## PNOC (Prepronociceptin) in Macaca mulatta

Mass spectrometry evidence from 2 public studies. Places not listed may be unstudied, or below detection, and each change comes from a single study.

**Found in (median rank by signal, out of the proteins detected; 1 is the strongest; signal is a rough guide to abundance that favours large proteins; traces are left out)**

cerebrospinal fluid: rank 530 of 750 (1 study)
frontal pole: rank 3800 of 6000 (1 study)
hypothalamus: rank 4100 of 6100 (1 study)